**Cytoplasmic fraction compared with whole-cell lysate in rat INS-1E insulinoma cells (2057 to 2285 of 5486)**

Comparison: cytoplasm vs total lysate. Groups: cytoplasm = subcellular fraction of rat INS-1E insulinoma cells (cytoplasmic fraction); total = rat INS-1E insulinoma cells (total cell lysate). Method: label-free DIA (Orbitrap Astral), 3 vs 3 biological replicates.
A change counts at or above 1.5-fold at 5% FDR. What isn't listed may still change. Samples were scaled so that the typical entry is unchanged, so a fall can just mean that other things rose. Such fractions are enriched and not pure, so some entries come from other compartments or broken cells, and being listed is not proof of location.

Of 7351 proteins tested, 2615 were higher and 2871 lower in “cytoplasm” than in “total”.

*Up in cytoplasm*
Enolase-phosphatase E1 (Enoph1)  2.3x
F-box/LRR-repeat protein 16 (Fbxl16)  2.3x
Tumor protein D52 (Tpd52)  2.3x
Carnosine synthase 1 (Carns1)  2.3x
Protein phosphatase 6, regulatory subunit 3 (Ppp6r3)  2.3x
Phosphoacetylglucosamine mutase (Pgm3)  2.3x
Peroxiredoxin-6 (Prdx6)  2.3x
7-methylguanosine phosphate-specific 5'-nucleotidase (Nt5c3b)  2.3x
Deoxycytidine kinase (Dck)  2.3x
Tubulin alpha-4A chain (Tuba4a)  2.3x
tRNA (cytosine(38)-C(5))-methyltransferase (Trdmt1)  2.3x
Diphosphoinositol polyphosphate phosphohydrolase 3-alpha (Nudt11)  2.3x
Small ArfGAP 1 (Smap1)  2.3x
CCZ1 homolog, vacuolar protein trafficking and biogenesis associated (Ccz1)  2.3x
DNA excision repair protein ERCC-6-like (Ercc6l)  2.3x
RNA 5'-monophosphate methyltransferase (Bcdin3d)  2.3x
Septin-9 (Septin9)  2.3x
Microtubule-associated protein 1S (Map1s)  2.3x
Pleckstrin homology domain-containing family D member 1 (Plekhd1)  2.3x
Serine/threonine-protein kinase D2 (Prkd2)  2.3x
Phosphoglucomutase 2-like 1 (Pgm2l1)  2.3x
Mitogen-activated protein kinase (Mapk7)  2.3x
Heat shock protein HSP 90-beta (Hsp90ab1)  2.2x
Unconventional myosin-Ib (Myo1b)  2.2x
UDP-N-acetylhexosamine pyrophosphorylase-like protein 1 (Uap1l1)  2.2x
Methyltransferase like 27 (Mettl27)  2.2x
COP9 signalosome subunit 7A (Cops7a)  2.2x
Kinesin-like protein KIF1A (Kif1a)  2.2x
F-BAR and double SH3 domains protein 2 (Fchsd2)  2.2x
Inositol-tetrakisphosphate 1-kinase (Itpk1)  2.2x
Peptide-methionine (R)-S-oxide reductase (Msrb3)  2.2x
Cullin-4A (Cul4a)  2.2x
Tumor necrosis factor alpha-induced protein 8 (Tnfaip8)  2.2x
Histone PARylation factor 1 (Hpf1)  2.2x
E3 ubiquitin-protein ligase Praja-2 (Pja2)  2.2x
Bis(5'-nucleosyl)-tetraphosphatase [asymmetrical] (Nudt2)  2.2x
Methionine aminopeptidase (Metap1)  2.2x
Protein Hikeshi (Hikeshi)  2.2x
Hippocalcin-like protein 1 (Hpcal1)  2.2x
Ezrin (Ezr)  2.2x
Tetratricopeptide repeat protein 27 (Ltbp1)  2.2x
Coiled-coil and C2 domain-containing protein 1B (Cc2d1b)  2.2x
Arginyl-tRNA--protein transferase 1 (Ate1)  2.2x
Dihydrofolate reductase (Dhfr)  2.2x
dynamin GTPase (Dnm1)  2.2x
Elongation factor 2 (Eef2)  2.2x
G-protein-signaling modulator 1 (Gpsm1)  2.2x
Phytanoyl-CoA hydroxylase-interacting protein-like (Phyhipl)  2.2x
Glucocorticoid receptor (Nr3c1)  2.2x
Serine/threonine-protein kinase N2 (Pkn2)  2.2x
Phosphorylase b kinase regulatory subunit (Phka1)  2.2x
N-terminal amino-acid N(alpha)-acetyltransferase NatA (Naa10)  2.2x
Protein-glucosylgalactosylhydroxylysine glucosidase (Pgghg)  2.2x
SAM and SH3 domain containing 1 (Sash1)  2.2x
Alpha-mannosidase 2C1 (Man2c1)  2.2x
Plastin 1 (Pls1)  2.2x
Protein-lysine N-methyltransferase SMYD4 (Smyd4)  2.2x
Zinc finger ZZ-type and EF-hand domain containing 1 (Zzef1)  2.2x
Eukaryotic translation initiation factor 4H (Eif4h)  2.2x
A-kinase anchor protein 12 (Akap12)  2.2x
Protein arginine N-methyltransferase 3 (Prmt3)  2.2x
Thioredoxin-like 1 (Txnl1)  2.2x
FRA10A associated CGG repeat 1 (Fra10ac1)  2.2x
Ubiquitin-like 7 (Ubl7)  2.2x
Propionate--CoA ligase (Acss2)  2.2x
Egl nine homolog 1 (Egln1)  2.2x
Phosphatidylinositol transfer protein alpha isoform (Pitpna)  2.2x
Polyadenylate-binding protein-interacting protein 1 (Paip1)  2.2x
Carboxymethylenebutenolidase homolog (Cmbl)  2.2x
Protein BEX2 (Bex2)  2.2x
S-adenosylmethionine synthase isoform type-2 (Mat2a)  2.2x
Tubulin beta chain (Tubb6)  2.2x
Inosine-5'-monophosphate dehydrogenase 2 (Impdh2)  2.2x
Methylthioribose-1-phosphate isomerase (Mri1)  2.2x
non-specific serine/threonine protein kinase (Cdc42bpg)  2.2x
Isocitrate dehydrogenase [NADP] cytoplasmic (Idh1)  2.2x
Notchless protein homolog 1 (Nle1)  2.2x
Histone deacetylase (Hdac5)  2.2x
Methylosome protein WDR77 (Wdr77)  2.2x
FERM domain containing kindlin 2 (Fermt2)  2.2x
F-box and leucine-rich repeat protein 21 (Fbxl21)  2.2x
Protein transport protein Sec31A (Sec31a)  2.2x
GRB2-associated binding protein 1 (Gab1)  2.2x
Ubiquitin-like-conjugating enzyme ATG3 (Atg3)  2.2x
Ubiquitin carboxyl-terminal hydrolase 40 (Usp40)  2.2x
Ankyrin repeat domain 52 (Ankrd52)  2.2x
Rab-3A-interacting protein (Rab3ip)  2.2x
Phosphoserine aminotransferase (Psat1)  2.2x
Bleomycin hydrolase (Blmh)  2.2x
Phosducin-like protein 3 (Pdcl3)  2.2x
Adenylosuccinate synthetase isozyme 2 (Adss2)  2.2x
ArfGAP with SH3 domain, ankyrin repeat and PH domain 1 (Asap1)  2.2x
Adenosine deaminase, tRNA-specific 2 (Adat2)  2.2x
Nuclear receptor-binding protein (Nrbp1)  2.2x
Tyrosine-protein phosphatase non-receptor type 11 (Ptpn11)  2.2x
SEC14-like protein 2 (Sec14l2)  2.2x
Methylenetetrahydrofolate reductase (Mthfr)  2.2x
Hook microtubule-tethering protein 1 (Hook1)  2.2x
Rab proteins geranylgeranyltransferase component A (Chml)  2.2x
Malate dehydrogenase, cytoplasmic (Mdh1)  2.2x
Uridine-cytidine kinase (Uck1)  2.2x
Vacuolar protein sorting-associated protein 4A (Vps4a)  2.2x
LysM and putative peptidoglycan-binding domain-containing protein 2 (Lysmd2)  2.2x
Cysteine--tRNA ligase, cytoplasmic (Cars1)  2.2x
Pirin (Pir)  2.2x
RNA-binding protein NOB1 (Nob1)  2.2x
Protein MON2 homolog (Mon2)  2.2x
Insulin-degrading enzyme (Ide)  2.2x
Signal transducer and activator of transcription (Stat2)  2.2x
Fumarylacetoacetase (Fah)  2.2x
Cytoplasmic dynein 1 light intermediate chain 1 (Dync1li1)  2.2x
Protein phosphatase 1F (Ppm1f)  2.2x
Exocyst complex component 1 (Exoc1)  2.2x
Protein-tyrosine kinase 2-beta (Ptk2b)  2.2x

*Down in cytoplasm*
Aly/REF export factor (Alyref)  8x
SWI/SNF related, matrix associated, actin dependent regulator of chromatin, subfamily a, member 1 (Smarca1)  8x
Integrin subunit alpha V (Itgav)  8x
Ribosome biogenesis regulatory protein homolog (Rrs1)  7.9x
Plasma membrane calcium-transporting ATPase 4 (Atp2b4)  7.9x
Leucine-rich repeat-containing protein 4B (Lrrc4b)  7.9x
MLLT1, super elongation complex subunit (Mllt1)  7.9x
ADNP homeobox 2 (Adnp2)  7.9x
THO complex subunit 5 (Thoc5)  7.9x
ADP-ribosylation factor like GTPase 15 (Arl15)  7.9x
Succinate dehydrogenase assembly factor 1, mitochondrial (Sdhaf1)  7.9x
Vitamin K-dependent protein S (Pros1)  7.9x
Testis expressed 10 (Tex10)  7.9x
Scaffold attachment factor B (Safb)  7.8x
DAZ-associated protein 1 (Dazap1)  7.8x
WD repeat-containing protein 18 (Wdr18)  7.8x
Ras-related protein Rab-11B (Rab11b)  7.8x
SWI/SNF related, matrix associated, actin dependent regulator of chromatin, subfamily c, member 1 (Smarcc1)  7.8x
CWF19-like protein 2 (Cwf19l2)  7.8x
Protein arginine methyltransferase NDUFAF7 (Ndufaf7)  7.8x
Pre-mRNA-splicing factor SYF1 (Xab2)  7.8x
G protein-coupled receptor 39 (Gpr39)  7.8x
Alpha-soluble NSF attachment protein (Napa)  7.8x
Growth hormone receptor (Ghr)  7.8x
Solute carrier family 12 member 9 (Slc12a9)  7.8x
Secretory carrier-associated membrane protein (Scamp2)  7.7x
Angiotensin-converting enzyme (Ace)  7.7x
FACT complex subunit (Supt16h)  7.7x
28S rRNA (uridine-N(3))-methyltransferase (Spout1)  7.7x
Guanine nucleotide-binding protein G(i) subunit alpha-2 (Gnai2)  7.7x
Seizure related 6 homolog (Sez6)  7.7x
IgLON family member 5 (Iglon5)  7.7x
Structural maintenance of chromosomes flexible hinge domain containing 1 (Smchd1)  7.7x
Solute carrier family 22, member 17 (Slc22a17)  7.7x
Amphoterin-induced protein 2 (Amigo2)  7.7x
Dystroglycan 1 (Dag1)  7.7x
Phospholipid-transporting ATPase (Atp8a1)  7.7x
Crooked neck-like protein 1 (Crnkl1)  7.7x
Endosome-lysosome associated apoptosis and autophagy regulator family member 2 (Elapor2)  7.7x
Telomere-associated protein RIF1 (Rif1)  7.7x
DnaJ homolog subfamily C member 5 (Dnajc5)  7.7x
PHD finger protein 21A (Phf21a)  7.7x
Non-lysosomal glucosylceramidase (Gba2)  7.6x
RNA binding motif protein 26 (Rbm26)  7.6x
Sialate O-acetylesterase (Siae)  7.6x
ATP-binding cassette sub-family A member 2 (Abca2)  7.6x
Transmembrane protein 184A (Tmem184a)  7.6x
Spermatid perinuclear RNA-binding protein (Strbp)  7.6x
SAFB-like transcription modulator (Sltm)  7.6x
HEAT repeat-containing protein 1 (Heatr1)  7.6x
Polypyrimidine tract-binding protein 1 (Ptbp1)  7.6x
Sprouty RTK signaling antagonist 4 (Spry4)  7.6x
Calcium-independent phospholipase A2-gamma (Pnpla8)  7.6x
Scribble planar cell polarity protein (Scrib)  7.6x
Solute carrier family 7, member 14 (Slc7a14)  7.6x
Scavenger receptor class B member 1 (Scarb1)  7.6x
Syntaxin-6 (Stx6)  7.6x
Slit homolog 1 protein (Slit1)  7.6x
Mitochondrial fission factor (Mff)  7.6x
Ubiquitin domain-containing protein 1 (Ubtd1)  7.6x
Cohesin subunit SA (Stag2)  7.5x
Plexin-A1 (Plxna1)  7.5x
Ciliary neurotrophic factor receptor subunit alpha (Cntfr)  7.5x
Cyclin-dependent kinase 11B (Cdk11b)  7.5x
Protein FAM234B (Fam234b)  7.5x
Nucleobindin-1 (Nucb1)  7.5x
SUMO specific peptidase 1 (Senp1)  7.5x
Calmin (Clmn)  7.5x
Alpha-1B-glycoprotein (A1bg)  7.5x
Protocadherin 1 (Pcdh1)  7.5x
Signal recognition particle 14 kDa protein (Srp14)  7.5x
Adenosine 3'-phospho 5'-phosphosulfate transporter 1 (Slc35b2)  7.5x
Signal-induced proliferation-associated 1 like 3 (Sipa1l3)  7.5x
Kinesin family member 20B (Kif20b)  7.4x
Transmembrane protein 134 (Tmem134)  7.4x
Mannosidase, endo-alpha-like (Maneal)  7.4x
Cyclin-K (Ccnk)  7.4x
DNA (cytosine-5)-methyltransferase (Dnmt1)  7.4x
Zinc finger BED-type containing 5 (Zbed5)  7.4x
Neuroguidin (Ngdn)  7.4x
GPRIN family member 3 (Gprin3)  7.4x
Probable ATP-dependent RNA helicase DHX35 (Dhx35)  7.4x
Transformation/transcription domain-associated protein (Trrap)  7.4x
Nuclear pore membrane glycoprotein 210 (Nup210)  7.4x
Wings apart-like protein homolog (Wapl)  7.4x
Putative phospholipase B-like 2 (Plbd2)  7.3x
Zinc finger CCCH domain-containing protein 18 (Zc3h18)  7.3x
RUN domain-containing protein 3B (Rundc3b)  7.3x
Nondiscriminating glutamyl-tRNA synthetase EARS2, mitochondrial (ENSRNOG00000067512)  7.3x
Ribosome production factor 2 homolog (Rpf2)  7.3x
ATP-dependent RNA helicase A (Dhx9)  7.3x
Epithelial cell adhesion molecule (Epcam)  7.3x
Major facilitator superfamily domain-containing protein 6 (Mfsd6)  7.3x
Ras-related protein Rab-3A (Rab3a)  7.3x
Mediator of RNA polymerase II transcription subunit 16 (Med16)  7.3x
Roundabout guidance receptor 2 (Robo2)  7.2x
DnaJ homolog subfamily B member 9 (Dnajb9)  7.2x
Sulfhydryl oxidase 1 (Qsox1)  7.2x
WD repeat domain 33 (Wdr33)  7.2x
Bcl-2 homologous antagonist/killer (Bak1)  7.2x
Heterogeneous nuclear ribonucleoprotein U-like 1 (Hnrnpul1)  7.2x
Polynucleotide 5'-hydroxyl-kinase NOL9 (Nol9)  7.2x
Claudin domain containing 1 (Cldnd1)  7.2x
General transcription factor IIIC subunit 1 (Gtf3c1)  7.1x
Latent transforming growth factor beta binding protein 3 (Ltbp3)  7.1x
Ubiquitin carboxyl-terminal hydrolase 39 (Usp39)  7.1x
Creatine kinase U-type, mitochondrial (Ckmt1)  7.1x
NAD kinase 2, mitochondrial (Nadk2)  7.1x
LIM domain 7 (Lmo7)  7.1x
SPRY domain-containing protein 7 (Spryd7)  7.1x
Sterile alpha motif domain containing 1 (Samd1)  7.1x
WD repeat and FYVE domain-containing protein 1 (Wdfy1)  7.1x
Scaffold attachment factor B2 (Safb2)  7.1x
Peroxisomal ATPase PEX6 (Pex6)  7.1x
RNA-binding motif protein, X-linked 2 (Rbmx2)  7x